Mus musculus Cytochrome P450 2C40 (Cyp2c40)

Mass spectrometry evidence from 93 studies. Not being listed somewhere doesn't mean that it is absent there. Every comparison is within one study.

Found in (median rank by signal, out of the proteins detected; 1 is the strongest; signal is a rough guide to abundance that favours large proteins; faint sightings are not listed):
  hepatocytes | rank 400 of 5300 (4 studies, 230 to 2000)
  Paneth cells (Mus musculus with Salmonella enterica) | rank 480 of 4600 (1 study)
  Paneth cells | rank 550 of 4600 (1 study)
  liver | rank 590 of 4300 (68 studies, middle half 340 to 920)
  primary hepatocytes | rank 1400 of 4900 (2 studies, 1300 to 1600)
  liver-recruited macrophages | rank 1600 of 4600 (1 study)
  distal colon | rank 1900 of 6000 (1 study)
  small intestine | rank 2700 of 6900 (1 study)
  colon epithelial cells | rank 2900 of 5800 (2 studies, 1900 to 4000)
  fetal liver HSPCs | rank 2500 of 3800 (1 study)
  colon epithelium (Mus musculus with Citrobacter rodentium) | rank 3400 of 6300 (1 study)
  ileum | rank 3400 of 6100 (1 study)
  colon | rank 4100 of 8800 (3 studies, 2700 to 6200)
  subcutaneous adipose tissue | rank 4200 of 8700 (1 study)
  visceral adipose tissue | rank 4900 of 8700 (1 study)
  proximal colon | rank 4100 of 5900 (1 study)

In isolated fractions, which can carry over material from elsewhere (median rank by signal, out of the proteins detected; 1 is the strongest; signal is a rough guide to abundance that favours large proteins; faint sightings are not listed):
  liver, cytoplasm | rank 190 of 6600 (1 study)
  primary hepatocytes, insoluble fraction | rank 170 of 2200 (1 study)
  liver, mitochondria | rank 350 of 2300 (4 studies, 200 to 640)
  liver, membranes | rank 790 of 3500 (1 study)

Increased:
  mini-gut organoids grown from mouse Lgr5+ intestinal stem cells in Matrigel; differentiated enterocyte-like state (Wnt inhibition with IWP-2) vs crypt-like state (Wnt stimulation with CHIR99021): 2300x (n=3)
  mini-gut organoids grown in Matrigel from mouse Lgr5+ intestinal stem cells; differentiated (Wnt inhibition, IWP-2) vs crypt-like (Wnt stimulation, CHIR99021): 2300x (n=3)
  liver of male C57BL/6 mice; NPLC0393 vs no NPLC0393, both with CCl4: 1.5x (n=3)
  liver of adult male C57BL/6J mice; high-fat diet vs normal chow diet: 1.6x (n=2)
  liver of C57BL/6J mice; 4 weeks vs 1 week of age: 5.7x (n=10)
  primary hepatocytes isolated from liver of adult male C57BL/6NTac mice and 2D-cultured vs liver of adult male C57BL/6NTac mice; 24 h 2D culture of primary hepatocytes vs whole liver: 2.5x (n=8)

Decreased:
  EpCAM+ colonic epithelial cells sorted from distal colon of C57BL/6 mice; wild-type C. rodentium-attached cells (6 dpi) vs uninfected: 2.6x (n=3)
  EpCAM+ colonic epithelial cells sorted from distal colon of C57BL/6 mice; CRM12 C. rodentium-attached cells (6 dpi) vs uninfected: 2.2x (n=3)
  mitochondria isolated from liver of adult C3H/HeJ mice; DEN-induced tumor vs saline-treated liver: 5x (n=8)
  mitochondria isolated from liver of adult C3H/HeJ mice; DEN-induced tumor vs nontumor tissue of DEN-treated mice: 4.3x (n=9)
  liver of C57BL/6N-background mice; Apc/Smad4 intestinal cancer cachexia vs wild-type littermates, females: 2.9x (n=2)
  liver of C57BL/6N-background mice; Apc/Smad4 intestinal cancer cachexia vs wild-type littermates, males: 1.3x (n=2)
  liver of BALB/c nude mice; SEKI melanoma xenograft cachexia vs tumour-free controls, females: 2x (n=2)
  liver of BALB/c nude mice; SEKI melanoma xenograft cachexia vs tumour-free controls, males: 2.1x (n=2)
  decellularized and ECM-enriched liver of C57BL/6 mice; MC38 liver metastases vs intact liver: 3.3x (n=4)
  liver of male C57BL/6 mice; CCl4 vs olive oil control: 2.3x (n=3)
  liver of mice; HPRT1 DsiRNA lipid nanoparticles vs no lipid nanoparticles, LDLR knockout: 2.8x (n=3)
  liver tissue of adult male C57BL/6N mice on a high-fat diet vs liver tissue of adult male C57BL/6N mice on a chow diet; high-fat diet vs chow diet, both vehicle-treated: 2.1x (n=3)
  ultrapure mitochondria isolated from liver of adult male C57BL/6N mice on a high-fat diet vs ultrapure mitochondria isolated from liver of adult male C57BL/6N mice on a chow diet; high-fat diet vs chow diet, both vehicle-treated: 2x (n=3)
  livers of adult female mice after 24 h fasting; hepatocyte Tsc1 knockout vs wild type: 1.4x (n=4)
  livers of adult female mice after 24 h fasting; hepatocyte Tsc1 knockout with RagA GTP vs wild type: 2.1x (n=4)
  liver of mice; advanced NASH (fibrotic) vs normal: 1.8x (n=8)
  liver of mice; liver-specific Lonp1 knockout vs wild type: 3x (n=3)
  cytoplasmic fraction of livers from 3-month-old C57BL/6 mice; hepatocyte-specific Atg7 knockout vs control: 6.7x
  liver of adult male CD2F1 mice; C26 tumour-bearing cachexia vs PBS control, both vehicle-treated: 1.9x (n=4)
  liver of mice; long-acting glucagon analogue vs vehicle, chow diet: 2.7x (n=4)
  liver of mice; high-fat diet vs normal chow diet: 1.6x (n=8)

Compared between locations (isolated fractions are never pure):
  Mus musculus; GFP-positive interneurons vs GFP-negative cells, both sham: 2.8x higher (n=6)
  Mus musculus; villi vs crypts, both pair-fed: 2.4x higher (n=7)
  hepatocytes sorted by CD73 and E-cadherin from mouse liver; lobule layer 8 vs lobule layer 1: 12x lower (n=5)